# plc-4 – Phosphoinositide phospholipase C, Caenorhabditis elegans

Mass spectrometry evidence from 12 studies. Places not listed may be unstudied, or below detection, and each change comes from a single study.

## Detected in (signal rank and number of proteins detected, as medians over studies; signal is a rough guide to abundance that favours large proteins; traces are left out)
- dauer larva: rank 1000 of 3100 (1 study)
- young adult: rank 2000 of 5200 (2 studies, 1300 to 2600)
- whole animal: rank 2600 of 5000 (3 studies, 2400 to 2900)
- larva: rank 2100 of 3300 (1 study)
- whole organism: rank 2800 of 5300 (1 study)
- whole body: rank 3200 of 5100 (2 studies, 3100 to 3200)

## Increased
- insoluble protein aggregates from Caenorhabditis elegans; day 6 vs day 0, wild type: 1.6x (n=3)
- insoluble fraction of lysate from non-synchronized hsp-17 deletion Caenorhabditis elegans heated at 37 °C; added Sip1 vs no added chaperone: 18x (n=4)
- whole adult C. elegans worms; day 15 vs day 1 of adulthood, wild type: 2.1x (n=4)

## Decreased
- whole daf-2(e1370) mutant Caenorhabditis elegans larvae; L3 larvae (exiting dauer) vs dauer larvae: 7.3x (n=3)
- soluble fraction of lysate from non-synchronized hsp-17 deletion Caenorhabditis elegans heated at 37 °C; added Sip1 vs no added chaperone: 2.2x (n=4)

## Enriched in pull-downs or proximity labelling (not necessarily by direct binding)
- antiserum co-immunoprecipitations from lysate of mixed-stage Caenorhabditis elegans worms; Sip1 pull-down vs pre-immune serum control, at 20 °C: 2.1x (n=3)
- antiserum co-immunoprecipitations from lysate of mixed-stage Caenorhabditis elegans worms; Hsp16.2 pull-down vs pre-immune serum control, at 20 °C: 3x (n=3)